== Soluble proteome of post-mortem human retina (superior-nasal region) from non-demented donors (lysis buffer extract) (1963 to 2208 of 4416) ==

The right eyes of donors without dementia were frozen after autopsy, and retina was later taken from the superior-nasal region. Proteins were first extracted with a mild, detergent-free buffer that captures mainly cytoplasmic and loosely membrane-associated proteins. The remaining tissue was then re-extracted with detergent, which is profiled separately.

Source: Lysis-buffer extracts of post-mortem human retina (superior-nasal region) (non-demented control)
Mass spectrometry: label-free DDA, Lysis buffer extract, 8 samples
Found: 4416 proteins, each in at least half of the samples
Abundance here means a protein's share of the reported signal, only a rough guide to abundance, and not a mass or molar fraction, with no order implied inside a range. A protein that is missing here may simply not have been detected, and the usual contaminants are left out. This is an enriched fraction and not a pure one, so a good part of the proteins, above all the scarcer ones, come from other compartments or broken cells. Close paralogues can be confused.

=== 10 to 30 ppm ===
ABHD10 – Palmitoyl-protein thioesterase ABHD10, mitochondrial
ABLIM2 – Actin-binding LIM protein 2
ABRACL – Costars family protein ABRACL
ACAA1 – 3-ketoacyl-CoA thiolase, peroxisomal
ACHE – Acetylcholinesterase
ACSF3 – Malonate--CoA ligase ACSF3, mitochondrial
ACSL3 – Fatty acid CoA ligase Acsl3
ADA – Adenosine deaminase
ADAM22 – Disintegrin and metalloproteinase domain-containing protein 22
AGRN – Agrin
ALDH1A3 – Retinaldehyde dehydrogenase 3
AMT – Aminomethyltransferase, mitochondrial
ANK1 – Ankyrin-1
ANP32CP – Putative uncharacterized protein ANP32CP
APOD – Apolipoprotein D
APRT – Adenine phosphoribosyltransferase
ARHGEF2 – Rho guanine nucleotide exchange factor 2
ARK2N – Protein ARK2N
ARPC3 – Actin-related protein 2/3 complex subunit 3
ARPC5 – Actin-related protein 2/3 complex subunit 5
ATG9A – Autophagy-related protein 9A
ATP5MJ – ATP synthase F(0) complex subunit j, mitochondrial
ATP6AP2 – Renin receptor
AZGP1 – Zinc-alpha-2-glycoprotein
BAD – Bcl2-associated agonist of cell death
BAG1 – BAG family molecular chaperone regulator 1
BICD2 – Protein bicaudal D homolog 2
BSDC1 – BSD domain-containing protein 1
C1orf198 – Uncharacterized protein C1orf198
C2CD2L – Phospholipid transfer protein C2CD2L
CABP4 – Calcium-binding protein 4
CARS1 – Cysteine--tRNA ligase, cytoplasmic
CCDC12 – Coiled-coil domain-containing protein 12
CCDC124 – Coiled-coil domain-containing protein 124
CHCHD4 – Mitochondrial intermembrane space import and assembly protein 40
CHMP2B – Charged multivesicular body protein 2b
CHMP4A – Charged multivesicular body protein 4a
CNTN2 – Contactin-2
COBLL1 – Cordon-bleu protein-like 1
COPS2 – COP9 signalosome complex subunit 2
COPS5 – COP9 signalosome complex subunit 5
CORO1A – Coronin-1A
CTNND2 – Catenin delta-2
CTSZ – Cathepsin Z
CUTC – Copper homeostasis protein cutC homolog
CWC15 – Spliceosome-associated protein CWC15 homolog
D2HGDH – D-2-hydroxyglutarate dehydrogenase, mitochondrial
DCUN1D1 – DCN1-like protein 1
DGLUCY – D-glutamate cyclase, mitochondrial
DHPS – Deoxyhypusine synthase
DLGAP4 – Disks large-associated protein 4
DNAJA2 – DnaJ homolog subfamily A member 2
DNAJC3 – DnaJ homolog subfamily C member 3
DOCK4 – Dedicator of cytokinesis protein 4
EFNB2 – Ephrin-B2
EGFR – Epidermal growth factor receptor
EIF3A – Eukaryotic translation initiation factor 3 subunit A
EIF3CL – Eukaryotic translation initiation factor 3 subunit C-like protein
EIF4A2 – Eukaryotic initiation factor 4A-II
EIF4G1 – Eukaryotic translation initiation factor 4 gamma 1
EML3 – Echinoderm microtubule-associated protein-like 3
EPM2AIP1 – EPM2A-interacting protein 1
FAM107B – Protein FAM107B
FAM162A – Protein FAM162A
FBP1 – Fructose-1,6-bisphosphatase 1
FECH – Ferrochelatase, mitochondrial
FGF1 – Fibroblast growth factor 1
FIS1 – Mitochondrial fission 1 protein
FKBP1A – Peptidyl-prolyl cis-trans isomerase FKBP1A
FKBP5 – Peptidyl-prolyl cis-trans isomerase FKBP5
FLNC – Filamin-C
FSTL1 – Follistatin-related protein 1
GALNS – N-acetylgalactosamine-6-sulfatase
GBA2 – Non-lysosomal glucosylceramidase
GDE1 – Glycerophosphodiester phosphodiesterase 1
GGPS1 – Geranylgeranyl pyrophosphate synthase
GHDC – GH3 domain-containing protein
GM2A – Ganglioside GM2 activator
GMPPA – Mannose-1-phosphate guanylyltransferase regulatory subunit alpha
GNAI1 – Guanine nucleotide-binding protein G(i) subunit alpha-1
GNAZ – Guanine nucleotide-binding protein G(z) subunit alpha
GNG3 – Guanine nucleotide-binding protein G(I)/G(S)/G(O) subunit gamma-3
GORASP2 – Golgi reassembly-stacking protein 2
GPRIN3 – G protein-regulated inducer of neurite outgrowth 3
GSTM4 – Glutathione S-transferase Mu 4
GSTT2B – Glutathione S-transferase theta-2B
HBG1 – Hemoglobin subunit gamma-1
HDDC2 – 5'-deoxynucleotidase HDDC2
HPCA – Neuron-specific calcium-binding protein hippocalcin
HYPK – Huntingtin-interacting protein K
IFT25 – Intraflagellar transport protein 25 homolog
IGHG4 – Immunoglobulin heavy constant gamma 4
INF2 – Inverted formin-2
ITGA7 – Integrin alpha-7
JPT1 – Jupiter microtubule associated homolog 1
KIF21A – Kinesin-like protein KIF21A
KLC2 – Kinesin light chain 2
LAMA5 – Laminin subunit alpha-5
LAMP2 – Lysosome-associated membrane glycoprotein 2
LARP1 – La-related protein 1
LBHD1 – LBH domain-containing protein 1
LIMCH1 – LIM and calponin homology domains-containing protein 1
LMCD1 – LIM and cysteine-rich domains protein 1
LMO7 – LIM domain only protein 7
LMOD1 – Leiomodin-1
LPP – Lipoma-preferred partner
LRP2 – Low-density lipoprotein receptor-related protein 2
LYPLA1 – Acyl-protein thioesterase 1
MAPDA – N6-Methyl-AMP deaminase
MEAK7 – MTOR-associated protein MEAK7
MEGF8 – Multiple epidermal growth factor-like domains protein 8
MFRP – Membrane frizzled-related protein
MINK1 – Misshapen-like kinase 1
MLEC – Malectin
MMAB – Corrinoid adenosyltransferase MMAB
MOCS2 – Molybdopterin synthase catalytic subunit
MOG – Myelin-oligodendrocyte glycoprotein
MSRB2 – Methionine-R-sulfoxide reductase B2, mitochondrial
MT1G – Metallothionein-1G
MYL4 – Myosin light chain 4
MYO18A – Unconventional myosin-XVIIIa
MYO5A – Unconventional myosin-Va
NAA30 – N-alpha-acetyltransferase 30
NBEA – Neurobeachin
NCDN – Neurochondrin
NDEL1 – Nuclear distribution protein nudE-like 1
NDUFV3 – NADH dehydrogenase [ubiquinone] flavoprotein 3, mitochondrial
NECTIN1 – Nectin-1
NID1 – Nidogen-1
NID2 – Nidogen-2
NRXN1 – Neurexin-1
NSDHL – Sterol-4-alpha-carboxylate 3-dehydrogenase, decarboxylating
NSUN2 – RNA cytosine C(5)-methyltransferase NSUN2
NT5C2 – Cytosolic purine 5'-nucleotidase
NUDCD2 – NudC domain-containing protein 2
NUDT9 – ADP-ribose pyrophosphatase, mitochondrial
NUP210 – Nuclear pore membrane glycoprotein 210
NUP37 – Nucleoporin Nup37
OPCML – Opioid-binding protein/cell adhesion molecule
OPLAH – 5-oxoprolinase
PACSIN2 – Protein kinase C and casein kinase substrate in neurons protein 2
PAG1 – Phosphoprotein associated with glycosphingolipid-enriched microdomains 1
PALS1 – Protein PALS1
PBLD – Phenazine biosynthesis-like domain-containing protein
PC – Pyruvate carboxylase, mitochondrial
PCBD2 – Pterin-4-alpha-carbinolamine dehydratase 2
PCBP3 – Poly(rC)-binding protein 3
PCYT1B – Choline-phosphate cytidylyltransferase B
PGLYRP2 – N-acetylmuramoyl-L-alanine amidase
PGRMC2 – Membrane-associated progesterone receptor component 2
PICALM – Phosphatidylinositol-binding clathrin assembly protein
PLBD2 – Putative phospholipase B-like 2
PLCB1 – 1-phosphatidylinositol 4,5-bisphosphate phosphodiesterase beta-1
PLCD4 – 1-phosphatidylinositol 4,5-bisphosphate phosphodiesterase delta-4
PLD5 – Inactive phospholipase D5
PLIN4 – Perilipin-4
PLP1 – Myelin proteolipid protein
PLPPR4 – Phospholipid phosphatase-related protein type 4
PLXDC2 – Plexin domain-containing protein 2
PLXNB1 – Plexin-B1
POLR2E – DNA-directed RNA polymerases I, II, and III subunit RPABC1
PPFIA2 – Liprin-alpha-2
PPP1R11 – E3 ubiquitin-protein ligase PPP1R11
PPP1R1A – Protein phosphatase 1 regulatory subunit 1A
PPP2CA – Serine/threonine-protein phosphatase 2A catalytic subunit alpha isoform
PRAF2 – PRA1 family protein 2
PRKACA – cAMP-dependent protein kinase catalytic subunit alpha
PRKCA – Protein kinase C alpha type
PRXL2A – Peroxiredoxin-like 2A
PSMD13 – 26S proteasome non-ATPase regulatory subunit 13
PTBP2 – Polypyrimidine tract-binding protein 2
PYCR3 – Pyrroline-5-carboxylate reductase 3
RAB18 – Ras-related protein Rab-18
RAB35 – Ras-related protein Rab-35
RAB4A – Ras-related protein Rab-4A
RAB9A – Ras-related protein Rab-9A
RABL6 – Rab-like protein 6
RAP1B – Ras-related protein Rap-1b
RBM4 – RNA-binding protein 4
RCN2 – Reticulocalbin-2
RDH14 – Retinol dehydrogenase 14
RECK – Reversion-inducing cysteine-rich protein with Kazal motifs
REEP5 – Receptor expression-enhancing protein 5
RNMT – mRNA cap guanine-N(7) methyltransferase
RP1L1 – Retinitis pigmentosa 1-like 1 protein
RPH3A – Rabphilin-3A
RPL28 – Large ribosomal subunit protein eL28
RPRD1B – Regulation of nuclear pre-mRNA domain-containing protein 1B
RPS17 – Small ribosomal subunit protein eS17
RPS23 – Small ribosomal subunit protein uS12
RPS24 – Small ribosomal subunit protein eS24
RRAGA – Ras-related GTP-binding protein A
S100A10 – Protein S100-A10
SAA1 – Serum amyloid A-1 protein
SBDS – Ribosome maturation protein SBDS
SCAMP5 – Secretory carrier-associated membrane protein 5
SCOC – Short coiled-coil protein
SDHAF4 – Succinate dehydrogenase assembly factor 4, mitochondrial
SERPINA4 – Kallistatin
SERPINA6 – Corticosteroid-binding globulin
SERPINH1 – Serpin H1
SETD7 – Histone-lysine N-methyltransferase SETD7
SF3A3 – Splicing factor 3A subunit 3
SFXN1 – Sideroflexin-1
SGCD – Delta-sarcoglycan
SHANK1 – SH3 and multiple ankyrin repeat domains protein 1
SHANK2 – SH3 and multiple ankyrin repeat domains protein 2
SIGMAR1 – Sigma non-opioid intracellular receptor 1
SLC12A5 – Solute carrier family 12 member 5
SLC25A6 – ADP/ATP translocase 3
SLC44A2 – Choline transporter-like protein 2
SLC4A1 – Band 3 anion transport protein
SLC6A17 – Sodium-dependent neutral amino acid transporter SLC6A17
SLC8A1 – Sodium/calcium exchanger 1
SNRPA1 – U2 small nuclear ribonucleoprotein A'
SNU13 – NHP2-like protein 1
SPAG7 – Sperm-associated antigen 7
SPAG9 – C-Jun-amino-terminal kinase-interacting protein 4
STIM1 – Stromal interaction molecule 1
STOM – Stomatin
STUB1 – E3 ubiquitin-protein ligase CHIP
SYNGR1 – Synaptogyrin-1
SYNPR – Synaptoporin
TAF15 – TATA-binding protein-associated factor 2N
THRAP3 – Thyroid hormone receptor-associated protein 3
TMED2 – Transmembrane emp24 domain-containing protein 2
TMT1A – Thiol S-methyltransferase TMT1A
TMX2 – Thioredoxin-related transmembrane protein 2
TRAPPC6B – Trafficking protein particle complex subunit 6B
TSTD1 – Thiosulfate:glutathione sulfurtransferase
TULP1 – Tubby-related protein 1
TXN2 – Thioredoxin, mitochondrial
UBE2M – NEDD8-conjugating enzyme Ubc12
UBE2V1 – Ubiquitin-conjugating enzyme E2 variant 1
UBE2V2 – Ubiquitin-conjugating enzyme E2 variant 2
UBL4A – Ubiquitin-like protein 4A
UBR4 – E3 ubiquitin-protein ligase UBR4
UFC1 – Ubiquitin-fold modifier-conjugating enzyme 1
UQCC2 – Ubiquinol-cytochrome c reductase complex assembly factor 2
USP5 – Ubiquitin carboxyl-terminal hydrolase 5
VAT1 – Synaptic vesicle membrane protein VAT-1 homolog
WBP2 – WW domain-binding protein 2
WDFY1 – WD repeat and FYVE domain-containing protein 1
WIPF3 – WAS/WASL-interacting protein family member 3
WIPI2 – WD repeat domain phosphoinositide-interacting protein 2
ZNF207 – BUB3-interacting and GLEBS motif-containing protein ZNF207